Mus musculus Collagen alpha-1(XVII) chain (Col17a1)

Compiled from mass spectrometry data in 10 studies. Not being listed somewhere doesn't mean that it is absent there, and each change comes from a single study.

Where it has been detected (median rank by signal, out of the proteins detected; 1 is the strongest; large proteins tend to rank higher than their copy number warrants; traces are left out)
lung tumor  #220 of 5500 (1 study)
paw skin  #620 of 6900 (2 studies, 540 to 690)
skin  #660 of 5400 (2 studies, 210 to 1100)
cornea  #380 of 1000 (2 studies, 260 to 490)
cornea (Mus musculus with Homo sapiens)  #540 of 830 (1 study)
forepaw  #1000 of 1800 (1 study)
adipose tissue  #4200 of 6500 (1 study)

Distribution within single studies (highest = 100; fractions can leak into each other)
paw skin 100

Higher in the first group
corneal abrasion (18 h) vs basal, in Pax6+/- mutant mice, in tears of adult female mice: quantified only in Female mutant abraded (n=5)